== Isocitrate dehydrogenase (idh2) in Xenopus tropicalis [Q6GLF0] ==

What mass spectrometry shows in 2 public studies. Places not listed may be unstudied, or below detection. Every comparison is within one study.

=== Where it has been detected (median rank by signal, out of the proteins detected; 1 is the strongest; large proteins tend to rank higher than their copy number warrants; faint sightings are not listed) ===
embryo [no. 140 of 1900 (1 study)]
toe tip [no. 300 of 2300 (1 study)]
back skin [no. 420 of 2100 (1 study)]
toe tip with claw [no. 470 of 2100 (1 study)]